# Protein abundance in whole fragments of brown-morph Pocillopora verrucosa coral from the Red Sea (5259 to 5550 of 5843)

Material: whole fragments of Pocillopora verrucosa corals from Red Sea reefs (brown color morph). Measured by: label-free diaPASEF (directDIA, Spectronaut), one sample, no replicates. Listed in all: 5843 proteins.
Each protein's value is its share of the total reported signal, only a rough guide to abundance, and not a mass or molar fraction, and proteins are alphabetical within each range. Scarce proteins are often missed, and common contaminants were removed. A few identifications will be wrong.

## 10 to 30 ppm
gene or accession,protein name
Pver_g10029.t1,Forkhead box protein P1
Pver_g10050.t1,Dipeptidyl peptidase 1 (EC 3.4.14.1) (Cathepsin C) (Cathepsin J) (Dipeptidyl peptidase I) (DPP-I) (DPPI) (Dipeptidyl transferase)
Pver_g10173.t1,
Pver_g10250.t2,Death-inducer obliterator 1 (DIO-1) (Death-associated transcription factor 1) (DATF-1)
Pver_g10269.t1,Low-density lipoprotein receptor-related protein 4 (LRP-4) (Multiple epidermal growth factor-like domains 7)
Pver_g10386.t1,C2H2-type domain-containing protein
Pver_g10431.t1,tRNA-specific adenosine deaminase (EC 3.5.4.33)
Pver_g10486.t2,Ras-related protein Rab-10
Pver_g10502.t1,SCY1-like protein 2 (Coated vesicle-associated kinase of 104 kDa)
Pver_g10539.t1,Uncharacterized protein
Pver_g10689.t1,DNA-binding protein SATB1 (Special AT-rich sequence-binding protein 1)
Pver_g10720.t2,Uncharacterized protein
Pver_g10910.t1,Adhesion G-protein coupled receptor D1 (G-protein coupled receptor 133)
Pver_g10933.t2,Mucin-like protein
Pver_g10989.t1,E3 ubiquitin-protein ligase DZIP3 (EC 2.3.2.27) (DAZ-interacting protein 3 homolog) (RING-type E3 ubiquitin transferase DZIP3)
Pver_g11007.t1,
Pver_g11012.t1,Bardet-Biedl syndrome 1 protein homolog
Pver_g11189.t2,Fibrillin-1 (MP340)
Pver_g11206.t2,Serine/threonine-protein kinase 36 (EC 2.7.11.1) (Fused homolog)
Pver_g1126.t1,Macrophage scavenger receptor types I and II (Macrophage acetylated LDL receptor I and II) (Scavenger receptor type A) (SR-A) (CD antigen CD204)
Pver_g11519.t1,Heat shock protein Hsp-16.48/Hsp-16.49
Pver_g11764.t1,RNA polymerase-associated protein CTR9 homolog (SH2 domain-binding protein 1)
Pver_g12091.t1,Cnn_1N domain-containing protein
Pver_g12130.t1,Synaptotagmin-6 (Synaptotagmin VI) (SytVI)
Pver_g12311.t1,15-hydroxyprostaglandin dehydrogenase
Pver_g1232.t1,Coiled-coil domain-containing protein 170
Pver_g12337.t1,Exosome complex component RRP42 (Exosome component 7) (Ribosomal RNA-processing protein 42) (p8)
Pver_g12347.t2,Oncoprotein-induced transcript 3 protein
Pver_g12392.t2,Multiple epidermal growth factor-like domains protein 10 (Multiple EGF-like domains protein 10)
Pver_g12560.t1,Protein CBFA2T3 (MTG8-related protein 2) (Myeloid translocation gene on chromosome 16 protein) (hMTG16) (Zinc finger MYND domain-containing protein 4)
Pver_g12664.t1,
Pver_g12699.t1,Peroxiredoxin-like 2A (Peroxiredoxin-like 2 activated in M-CSF stimulated monocytes) (Protein PAMM) (Redox-regulatory protein FAM213A)
Pver_g1293.t1,Nuclear pore complex protein Nup133 (133 kDa nucleoporin) (Nucleoporin Nup133)
Pver_g12938.t1,Lysosomal acid phosphatase (LAP) (EC 3.1.3.2)
Pver_g12962.t1,"C-type lectin domain family 17, member A (Prolectin)"
Pver_g12993.t1,Zinc finger FYVE domain-containing protein 16 (Endofin) (Endosomal-associated FYVE domain protein)
Pver_g13032.t1,"ER degradation-enhancing alpha-mannosidase-like protein 3 (EC 3.2.1.113) (Alpha-1,2-mannosidase EDEM3)"
Pver_g13063.t1,Zinc finger protein 180 (HHZ168)
Pver_g13150.t1,Sterol 3-beta-glucosyltransferase UGT80B1 (EC 2.4.1.173) (Protein TRANSPARENT TESTA 15) (UDP-glucose:sterol glucosyltransferase 80B1)
Pver_g13333.t1,Solute carrier family 25 member 44
Pver_g13386.t2,Uromodulin (Tamm-Horsfall urinary glycoprotein) (THP)
Pver_g13586.t1,UBX domain-containing protein 11 (Colorectal tumor-associated antigen COA-1) (Socius) (UBX domain-containing protein 5)
Pver_g13608.t1,Uncharacterized protein
Pver_g13616.t1,Uncharacterized protein
Pver_g13683.t2,Immune-associated nucleotide-binding protein 11 (AtIAN11) (AIG1-like protein)
Pver_g1376.t1,Epoxide hydrolase 1 (EC 3.3.2.9) (Epoxide hydratase) (Microsomal epoxide hydrolase) (mEH)
Pver_g13844.t1,Probable ubiquitin-conjugating enzyme E2 23 (EC 2.3.2.23) (E2 ubiquitin-conjugating enzyme 23) (Ubiquitin carrier protein 23)
Pver_g13948.t1,Fibrillin-2
Pver_g1395.t1,Probable rRNA-processing protein EBP2 (Nucleolar protein p40-like protein)
Pver_g13985.t1,Ankyrin repeat domain-containing protein 2 (Skeletal muscle ankyrin repeat protein) (hArpp)
Pver_g14014.t1,Dolichyl-diphosphooligosaccharide--protein glycosyltransferase subunit STT3A (Oligosaccharyl transferase subunit STT3A) (STT3-A) (EC 2.4.99.18)
Pver_g14073.t1,Putative 2'-deoxynucleoside 5'-phosphate N-hydrolase 1 (EC 3.2.2.-)
Pver_g14089.t1,L-threonine dehydratase catabolic TdcB (EC 4.3.1.19) (Threonine deaminase)
Pver_g14097.t1,2-hydroxychromene-2-carboxylate isomerase (HCCA isomerase) (EC 5.99.1.4)
Pver_g14211.t1,Ankyrin-2 (ANK-2) (Ankyrin-B) (Brain ankyrin) (Non-erythroid ankyrin)
Pver_g14227.t1,Uncharacterized protein
Pver_g14269.t1,Sperm-associated antigen 6 (Axoneme central apparatus protein) (Protein PF16 homolog)
Pver_g14320.t1,Uncharacterized protein
Pver_g14460.t1,Nucleoporin AMO1 (Nuclear pore protein AMO1)
Pver_g14513.t1,
Pver_g14680.t1,Uncharacterized protein
Pver_g14739.t1,S-adenosylmethionine synthase isoform type-2 (AdoMet synthase 2) (EC 2.5.1.6) (Methionine adenosyltransferase 2) (MAT 2)
Pver_g14895.t1,PHD finger protein 20-like protein 1
Pver_g14948.t1,von Willebrand factor D and EGF domain-containing protein
Pver_g14957.t1,Protein red1 (RNA elimination defective protein 1)
Pver_g14969.t1,Uracil-DNA glycosylase (UDG) (EC 3.2.2.27)
Pver_g15042.t1,Deoxyribodipyrimidine photo-lyase (EC 4.1.99.3) (DNA photolyase) (Photoreactivating enzyme)
Pver_g15177.t1,VPS9 domain-containing protein 1 (5-day ovary-specific transcript 1 protein)
Pver_g15214.t1,Pleckstrin homology domain-containing family A member 5 (PH domain-containing family A member 5) (Phosphoinositol 3-phosphate-binding protein 2) (PEPP-2)
Pver_g15261.t1,Lipoxygenase homology domain-containing protein 1
Pver_g15366.t1,Nuclease C1
Pver_g15378.t1,Putative phosphatidylglycerol/phosphatidylinositol transfer protein 2 (PG/PI-TP)
Pver_g15407.t1,Acyl-CoA-binding protein (ACBP) (Diazepam-binding inhibitor) (DBI)
Pver_g15545.t1,"Alternative oxidase, mitochondrial (EC 1.-.-.-)"
Pver_g15596.t1,Gasdermin-E (Inversely correlated with estrogen receptor expression 1) (ICERE-1) (Non-syndromic hearing impairment protein 5)
Pver_g15637.t1,TBC domain-containing protein kinase-like protein
Pver_g15707.t1,BTB/POZ domain-containing protein 6
Pver_g15761.t1,Thioredoxin domain-containing protein 12 (EC 1.8.4.2) (Endoplasmic reticulum resident protein 19) (ER protein 19) (ERp19) (Thioredoxin-like protein p19)
Pver_g1580.t1,Dynein regulatory complex subunit 4 (Growth arrest-specific protein 11) (GAS-11) (Growth arrest-specific protein 8) (GAS-8)
Pver_g15825.t1,"Alpha-amylase A type-1/2 (EC 3.2.1.1) (1,4-alpha-D-glucan glucanohydrolase) (Taka-amylase A) (TAA)"
Pver_g15852.t1,5'-3' exoribonuclease 1 (EC 3.1.13.-) (Strand-exchange protein 1 homolog)
Pver_g16049.t1,"1,25-dihydroxyvitamin D(3) 24-hydroxylase, mitochondrial (24-OHase) (Vitamin D(3) 24-hydroxylase) (EC 1.14.15.16) (Cytochrome P450 24A1) (Cytochrome P450-CC24)"
Pver_g16065.t1,Eukaryotic translation initiation factor 4 gamma 2 (eIF-4-gamma 2) (eIF-4G 2) (eIF4G 2) (Novel APOBEC-1 target 1) (Translation repressor NAT1) (p97)
Pver_g1627.t1,"Ubiquinone biosynthesis protein COQ9, mitochondrial"
Pver_g16310.t1,WASH complex subunit 4 (Strumpellin and WASH-interacting protein) (SWIP) (WASH complex subunit SWIP)
Pver_g16354.t1,Uncharacterized protein
Pver_g16400.t1,
Pver_g16425.t1,Uncharacterized protein
Pver_g16472.t1,Uncharacterized protein
Pver_g16474.t1,Scavenger receptor class A member 5
Pver_g16476.t2,Collagen alpha-1(V) chain
Pver_g16565.t1,
Pver_g16585.t1,Protein dachsous (Adherin)
Pver_g16631.t1,Myosin-IIIb (EC 2.7.11.1)
Pver_g16642.t1,Solute carrier family 12 member 2 (Basolateral Na-K-Cl symporter) (Bumetanide-sensitive sodium-(potassium)-chloride cotransporter 2)
Pver_g1665.t1,La-related protein 7 (La ribonucleoprotein domain family member 7)
Pver_g16665.t1,Flavin-containing monooxygenase FMO GS-OX-like 8 (EC 1.8.-.-) (Flavin-monooxygenase glucosinolate S-oxygenase-like 8)
Pver_g167.t1,Dynein heavy chain-like protein
Pver_g16793.t1,Uromodulin (Tamm-Horsfall urinary glycoprotein) (THP)
Pver_g16841.t1,RING finger protein unkempt
Pver_g17013.t1,Uncharacterized protein F09G8.5
Pver_g17016.t1,Collagen triple helix repeat-containing protein 1 (Protein NMTC1)
Pver_g17148.t1,5'-methylthioadenosine/S-adenosylhomocysteine nucleosidase
Pver_g1721.t1,"FYVE, RhoGEF and PH domain-containing protein 3"
Pver_g17386.t1,Protein wntless homolog (Integral membrane protein GPR177)
Pver_g17409.t1,von Willebrand factor A domain-containing protein 7 (Protein G7c)
Pver_g17422.t1,Gastric triacylglycerol lipase (GL) (Gastric lipase) (EC 3.1.1.3)
Pver_g17569.t2,Coatomer subunit epsilon (Epsilon-coat protein) (Epsilon-COP)
Pver_g17678.t1.1.5de5cb16,Nuclear pore complex protein Nup88 (88 kDa nucleoporin) (Nucleoporin Nup84) (Nucleoporin Nup88)
Pver_g17689.t1,L-tyrosine decarboxylase (TDC) (EC 4.1.1.25)
Pver_g17825.t1,Ubiquitin-associated protein 1 (UBAP-1)
Pver_g17841.t2,BRCA1-associated RING domain protein 1 (BARD-1) (EC 2.3.2.27) (RING-type E3 ubiquitin transferase BARD1)
Pver_g18078.t1,DNA methyltransferase 1-associated protein 1 (DNMAP1) (DNMT1-associated protein 1) (MAT1-mediated transcriptional repressor)
Pver_g18149.t1,Vascular endothelial growth factor C (VEGF-C) (Flt4 ligand) (Flt4-L) (Vascular endothelial growth factor-related protein) (VRP)
Pver_g18170.t1,Mucin-like protein
Pver_g18173.t1,Ubiquitin carboxyl-terminal hydrolase 24 (EC 3.4.19.12) (Deubiquitinating enzyme 24) (Ubiquitin thioesterase 24) (Ubiquitin-specific-processing protease 24)
Pver_g1827.t1,CD2 antigen cytoplasmic tail-binding protein 2 (CD2 cytoplasmic domain-binding protein 2) (CD2 tail-binding protein 2)
Pver_g18369.t2,Cleavage stimulation factor subunit 1 (CF-1 50 kDa subunit) (Cleavage stimulation factor 50 kDa subunit) (CSTF 50 kDa subunit) (CstF-50)
Pver_g18504.t1,Hemicentin-2
Pver_g18540.t1,Trans-L-3-hydroxyproline dehydratase (EC 4.2.1.77) (Trans-3-hydroxy-L-proline dehydratase)
Pver_g18616.t2,Uncharacterized protein
Pver_g18679.t2,
Pver_g18761.t1,Caspase-3 (CASP-3) (EC 3.4.22.56) (Apopain) (Cysteine protease CPP32) (CPP-32) (Protein Yama) (SREBP cleavage activity 1) (SCA-1)
Pver_g18965.t1,Adenylyltransferase and sulfurtransferase UBA4
Pver_g19095.t1,Astrocytic phosphoprotein PEA-15 (15 kDa phosphoprotein enriched in astrocytes)
Pver_g19195.t1,
Pver_g1932.t1,Frizzled-8 (Fz-8) (Xfz8)
Pver_g19454.t1,"Sushi, von Willebrand factor type A, EGF and pentraxin domain-containing protein 1 (Polydom)"
Pver_g1950.t1,
Pver_g19762.t2,Fibrinogen C domain-containing protein 1
Pver_g19985.t1,Mitofusin-2 (EC 3.6.5.-) (Hypertension-related protein 1) (Mitochondrial assembly regulatory factor) (HSG protein) (Transmembrane GTPase MFN2)
Pver_g20012.t1,G-protein-signaling modulator 1 (Activator of G-protein signaling 3)
Pver_g2078.t1,"Pyrroline-5-carboxylate reductase 1, mitochondrial (P5C reductase 1) (P5CR 1) (EC 1.5.1.2)"
Pver_g211.t1,PHD finger protein 12 (PHD factor 1) (Pf1)
Pver_g2117.t1,Dynein regulatory complex protein 1 (Coiled-coil domain-containing protein 164)
Pver_g2174.t1,Tax1-binding protein 1 homolog
Pver_g2210.t1,Tyrosine-protein kinase HTK16 (EC 2.7.10.2)
Pver_g2213.t1,Protein O-mannosyl-transferase TMTC4 (EC 2.4.1.109) (Transmembrane and TPR repeat-containing protein 4)
Pver_g22738.t1,Phospholysine phosphohistidine inorganic pyrophosphate phosphatase (hLHPP) (EC 3.1.3.-) (EC 3.6.1.1)
Pver_g22746.t1,
Pver_g22889.t2,DnaJ homolog subfamily C member 8 (Splicing protein spf31)
Pver_g22931.t1,Protein ATP6V1FNB (ATP6V1F neighbor gene protein homolog)
Pver_g22938.t2,DNA replication licensing factor mcm2 (EC 3.6.4.12) (BM28-homolog) (Minichromosome maintenance protein 2) (xMCM2) (p112)
Pver_g2308.t1,Double zinc ribbon and ankyrin repeat-containing protein 1
Pver_g23205.t1,Protein mono-ADP-ribosyltransferase PARP15 (EC 2.4.2.-) (ADP-ribosyltransferase diphtheria toxin-like 7) (ARTD7) (B-aggressive lymphoma protein 3) (Poly
Pver_g23212.t1,Immune-associated nucleotide-binding protein 13 (AtIAN13) (AIG1-like protein)
Pver_g23604.t1,
Pver_g24047.t1,FKBP-type peptidyl-prolyl cis-trans isomerase FkpA (PPIase) (EC 5.2.1.8) (Rotamase)
Pver_g2423.t1,Uncharacterized protein
Pver_g2430.t1,Vacuolar protein sorting-associated protein 13C
Pver_g24597.t1,Uncharacterized protein
Pver_g2471.t1,
Pver_g2517.t1,Kinesin-like protein KIF16B
Pver_g25680.t2,Apolipoprotein L3 (Apolipoprotein L-III) (ApoL-III) (TNF-inducible protein CG12-1) (CG12_1)
Pver_g25718.t3,
Pver_g25850.t1,Stromal interaction molecule 1
Pver_g25855.t2,Protein Jade-1 (Jade family PHD finger protein 1) (PHD finger protein 17)
Pver_g2587.t2,Ankyrin-3 (ANK-3) (Ankyrin-G)
Pver_g25979.t1,Zinc finger C2HC domain-containing protein 1A
Pver_g2599.t1,Uncharacterized protein
Pver_g25991.t1,Uricase (EC 1.7.3.3) (Urate oxidase)
Pver_g26031.t2,Trafficking protein particle complex subunit 8 (Protein TRS85 homolog)
Pver_g26064.t1,"Persulfide dioxygenase ETHE1 homolog, mitochondrial (EC 1.13.11.18) (Glyoxalase II) (Glx II) (Sulfur dioxygenase ETHE1)"
Pver_g26140.t1,ABC transporter G family member 22 (ABC transporter ABCG.22)
Pver_g26322.t1,
Pver_g26456.t2,Deleted in malignant brain tumors 1 protein (Apactin) (CRP-ductin) (Glycoprotein 300) (gp300) (Hensin) (Mucin-like glycoprotein) (Muclin) (Vomeroglandin) (p80)
Pver_g2654.t1,YTH domain-containing family protein 2
Pver_g26678.t1,Apple domain-containing protein
Pver_g2713.t1,Coiled-coil domain-containing protein 105
Pver_g2741.t1,Calumenin-A
Pver_g2746.t1,Myocyte-specific enhancer factor 2C
Pver_g2798.t1,Uncharacterized protein
Pver_g292.t1,"28S ribosomal protein S23, mitochondrial (MRP-S23) (S23mt) (Mitochondrial small ribosomal subunit protein mS23)"
Pver_g3000.t1,Sorting and assembly machinery component 50 homolog
Pver_g3003.t1_g3005.t1,
Pver_g3032.t1,Interaptin (Actin-binding protein D) (Alpha-actinin B)
Pver_g3113.t1,Amine sulfotransferase (EC 2.8.2.3) (SULT-X2) (Sulfotransferase 3A1) (ST3A1)
Pver_g3132.t1,Gamma-glutamyl hydrolase (EC 3.4.19.9) (Conjugase) (GH) (Gamma-Glu-X carboxypeptidase)
Pver_g3365.t1,
Pver_g3381.t1,Coiled-coil domain-containing protein 181
Pver_g3384.t1,U3 small nucleolar RNA-associated protein 14 homolog A (Antigen NY-CO-16) (Serologically defined colon cancer antigen 16)
Pver_g3392.t1,Arylsulfatase J (ASJ) (EC 3.1.6.-)
Pver_g3510.t1,Guanylate-binding protein 6 (GTP-binding protein 6) (GBP-6) (Guanine nucleotide-binding protein 6)
Pver_g3547.t2,Uncharacterized skeletal organic matrix protein 5 (Uncharacterized SOMP-5)
Pver_g3593.t1,Protein Dok-7 (Downstream of tyrosine kinase 7)
Pver_g3647.t1,
Pver_g3688.t1,Collagen alpha-3(VI) chain
Pver_g3724.t1,Uncharacterized protein
Pver_g3743.t1,E3 ubiquitin-protein ligase TRIM71 (EC 2.3.2.27) (Protein lin-41 homolog) (RING-type E3 ubiquitin transferase TRIM71) (Tripartite motif-containing protein 71)
Pver_g3767.t1,
Pver_g3784.t1,Uncharacterized protein
Pver_g3830.t1,"Myosin light chain kinase, smooth muscle (MLCK) (smMLCK) (EC 2.7.11.18) (Telokin)"
Pver_g3836.t1,"All-trans-retinol 13,14-reductase (EC 1.3.99.23) (All-trans-13,14-dihydroretinol saturase A) (RetSat A) (All-trans-retinol 7,8-reductase)"
Pver_g3869.t1,Serine/threonine-protein kinase 17A (EC 2.7.11.1) (DAP kinase-related apoptosis-inducing protein kinase 1) (rDRAK1)
Pver_g4088.t1,E3 ubiquitin-protein ligase DTX3L (EC 2.3.2.27) (Protein deltex-3-like) (RING-type E3 ubiquitin transferase DTX3L)
Pver_g4092.t1,Protein mono-ADP-ribosyltransferase PARP15 (EC 2.4.2.-) (ADP-ribosyltransferase diphtheria toxin-like 7) (ARTD7) (B-aggressive lymphoma protein 3) (Poly
Pver_g4100.t1,
Pver_g4105.t1,
Pver_g4121.t1,Cilia- and flagella-associated protein 206
Pver_g4189.t1,Probable RNA-dependent RNA polymerase SHL2 (EC 2.7.7.48) (Protein SHOOTLESS 2)
Pver_g4199.t1,Uncharacterized methyltransferase C25B8.09 (EC 2.1.1.-)
Pver_g4207.t1,Cohesin subunit SA-1 (SCC3 homolog 1) (Stromal antigen 1)
Pver_g4366.t1,SHSP domain-containing protein
Pver_g4394.t2,WD repeat domain phosphoinositide-interacting protein 3 (WIPI-3) (WD repeat-containing protein 45-like) (WDR45-like protein) (WD repeat-containing protein 45B)
Pver_g4402.t1,"Dihydroorotate dehydrogenase (quinone), mitochondrial (DHOdehase) (EC 1.3.5.2) (Dihydroorotate oxidase)"
Pver_g4419.t1,Protein canopy homolog 2 (MIR-interacting saposin-like protein) (Putative secreted protein Zsig9) (Transmembrane protein 4)
Pver_g4427.t2,Semaphorin-5A (Semaphorin-F) (Sema F)
Pver_g4460.t1,Dapdiamide synthesis protein DdaC (EC 1.-.-.-)
Pver_g4513.t1,Apoptosis regulator BAX (Bcl-2-like protein 4) (Bcl2-L-4)
Pver_g4612.t1,Clusterin-associated protein 1 (Qilin)
Pver_g4628.t1,Dephospho-CoA kinase (EC 2.7.1.24) (Dephosphocoenzyme A kinase)
Pver_g4670.t2,CTP synthase 1 (EC 6.3.4.2) (CTP synthetase 1) (UTP--ammonia ligase 1)
Pver_g4693.t1,BEN domain-containing protein
Pver_g4736.t1,UDP-glucuronosyltransferase 2C1 (UDPGT 2C1) (EC 2.4.1.17)
Pver_g4830.t1,
Pver_g4946.t2,Metabotropic glutamate receptor 4 (mGluR4)
Pver_g5139.t1,BAG family molecular chaperone regulator 4 (BAG-4) (Bcl-2-associated athanogene 4) (Silencer of death domains)
Pver_g5192.t2,Centrosomal protein of 192 kDa (Cep192) (Cep192/SPD-2)
Pver_g5230.t1,
Pver_g5262.t1,Protein YIF1B-A (YIP1-interacting factor homolog B-A)
Pver_g5374.t1,Histamine N-methyltransferase (HMT) (EC 2.1.1.8)
Pver_g541.t1,Hexokinase-2 (EC 2.7.1.1) (Hexokinase type II) (HK II)
Pver_g5439.t1,
Pver_g544.t1,Zinc finger protein 358
Pver_g5564.t1,Uncharacterized protein
Pver_g564.t1,"Dimethylglycine dehydrogenase, mitochondrial (EC 1.5.8.4) (ME2GLYDH)"
Pver_g5677.t1,
Pver_g5686.t1,MAM and LDL-receptor class A domain-containing protein 2 (Skeletal organic matrix MAM and LDL-receptor 2) (SOM MAM and LDL-receptor 2)
Pver_g5777.t1,Protein tyrosine phosphatase type IVA 3 (EC 3.1.3.48) (Protein-tyrosine phosphatase 4a3)
Pver_g5824.t1,
Pver_g5833.t2,DNA replication licensing factor mcm5-A (xMCM5-A) (EC 3.6.4.12) (CDC46 homolog A) (xCDC46-A) (CDC46p) (p92)
Pver_g5938.t1,Endonuclease domain-containing 1 protein
Pver_g6054.t1,Actin filament-associated protein 1 (110 kDa actin filament-associated protein) (AFAP-110)
Pver_g6078.t1,Lipoma-preferred partner homolog
Pver_g6199.t1,Collagen alpha chain CG42342
Pver_g625.t1,
Pver_g6250.t1,Neuronal acetylcholine receptor subunit alpha-7
Pver_g6265.t1,C2H2-type domain-containing protein
Pver_g6269.t1,Uncharacterized skeletal organic matrix protein 2 (Uncharacterized SOMP-2)
Pver_g6275.t1,
Pver_g6302.t1,Beta carbonic anhydrase 1 (EC 4.2.1.1)
Pver_g6308.t1,Uncharacterized protein
Pver_g6505.t1,Caskin-1 (CASK-interacting protein 1)
Pver_g6524.t1,Deoxyribose-phosphate aldolase (DERA) (EC 4.1.2.4) (2-deoxy-D-ribose 5-phosphate aldolase) (Phosphodeoxyriboaldolase) (Deoxyriboaldolase)
Pver_g6621.t1,Tudor domain-containing protein 1
Pver_g6622.t1,Exocyst complex component 6B (Exocyst complex component Sec15B) (SEC15-like protein 2)
Pver_g6716.t1,Lysine-specific demethylase 8 (EC 1.14.11.27) (JmjC domain-containing protein 5) (Jumonji domain-containing protein 5)
Pver_g6728.t1,
Pver_g6759.t1,Synaptotagmin-like protein 4 (Exophilin-2) (Granuphilin)
Pver_g6868.t1,uncharacterized protein LOC106165211
Pver_g6869.t1,Probable ATP-dependent RNA helicase DDX41 (EC 3.6.4.13) (DEAD box protein 41) (DEAD box protein abstrakt homolog)
Pver_g6874.t1,DNA polymerase epsilon subunit 2 (DNA polymerase II subunit 2) (DNA polymerase epsilon subunit B)
Pver_g6898.t1,"Acetyl-CoA acetyltransferase, cytosolic (EC 2.3.1.9) (Cytosolic acetoacetyl-CoA thiolase)"
Pver_g7171.t1,Matrilin-3
Pver_g7186.t2,Protein unc-45 homolog A (Unc-45A) (GCUNC-45) (Smooth muscle cell-associated protein 1) (SMAP-1)
Pver_g7221.t1,Uncharacterized protein
Pver_g7256.t1,Uncharacterized protein
Pver_g7307.t2,"Glutamate receptor ionotropic, kainate 2 (GluK2) (Excitatory amino acid receptor 4) (EAA4) (Glutamate receptor 6) (GluR-6) (GluR6)"
Pver_g733.t1,Regulatory-associated protein of mTOR (Raptor) (p150 target of rapamycin (TOR)-scaffold protein)
Pver_g7416.t1,E3 ubiquitin-protein ligase RING2 (EC 2.3.2.27) (RING finger protein 1B) (RING1b) (RING finger protein 2) (RING-type E3 ubiquitin transferase RING2)
Pver_g744.t1,Mediator of RNA polymerase II transcription subunit 11 (Mediator complex subunit 11)
Pver_g745.t1,Eukaryotic translation initiation factor 3 subunit B (eIF3b) (Eukaryotic translation initiation factor 3 subunit 9) (eIF-3-eta)
Pver_g7474.t1,Transmembrane protein 14C (p11)
Pver_g7511.t1,Uncharacterized protein
Pver_g7530.t1,WD repeat-containing protein 81
Pver_g7731.t1,Uncharacterized protein
Pver_g7813.t1,Ficolin-1-A
Pver_g7888.t1,N-chimaerin (A-chimaerin) (Alpha-chimerin) (N-chimerin) (NC) (Rho GTPase-activating protein 2)
Pver_g7931.t1,Mediator of RNA polymerase II transcription subunit 29 (Intersex-like protein) (Mediator complex subunit 29)
Pver_g8137.t1,Uncharacterized protein
Pver_g8158.t2,"b(0,+)-type amino acid transporter 1 (b(0,+)AT1) (Glycoprotein-associated amino acid transporter b0,+AT1) (Solute carrier family 7 member 9)"
Pver_g83.t2,"RNA transcription, translation and transport factor protein"
Pver_g8374.t1,von Willebrand factor A domain-containing protein 8 (PEX7-binding protein 2) (P7BP2)
Pver_g8410.t1_g8411.t1,Uncharacterized protein RT0683
Pver_g8532.t1,Carbohydrate sulfotransferase 11 (EC 2.8.2.5) (Chondroitin 4-O-sulfotransferase 1) (Chondroitin 4-sulfotransferase 1) (C4S-1) (C4ST-1) (C4ST1)
Pver_g8576.t1,Active breakpoint cluster region-related protein
Pver_g8585.t1,Heterogeneous nuclear ribonucleoprotein L (hnRNP L)
Pver_g8590.t1,Probable E3 ubiquitin-protein ligase HECTD4 (EC 2.3.2.26) (HECT domain-containing protein 4) (HECT-type E3 ubiquitin transferase HECTD4)
Pver_g8731.t1,Sm-like protein LSM3A (AtLSM3A) (U6 snRNA-associated Sm-like protein LSM3A)
Pver_g8787.t1,Uncharacterized protein
Pver_g8918.t1,Glyoxalase domain-containing protein 4
Pver_g8934.t1,
Pver_g9080.t2,Peroxidasin homolog (EC 1.11.1.7) (Melanoma-associated antigen MG50) (Vascular peroxidase 1) (p53-responsive gene 2 protein)
Pver_g9138.t1,Cadherin EGF LAG seven-pass G-type receptor 2
Pver_g9151.t1,ZP domain-containing protein
Pver_g9329.t1,Hepatocyte nuclear factor 4-alpha (HNF-4-alpha) (Nuclear receptor subfamily 2 group A member 1) (Transcription factor 14) (TCF-14) (Transcription factor HNF-4)
Pver_g938.t1,Uncharacterized protein
Pver_g9492.t1,Proto-oncogene tyrosine-protein kinase receptor Ret (EC 2.7.10.1)
Pver_g9495.t1,
Pver_g9501.t1,DNA replication licensing factor MCM3 (EC 3.6.4.12)
Pver_g9506.t1,Pre-mRNA-processing factor 6 (PRP6 homolog) (U5 snRNP-associated 102 kDa protein) (U5-102 kDa protein)
Pver_g9889.t1,Syndetin (Coiled-coil domain-containing protein 132) (EARP/GARPII complex subunit VPS50)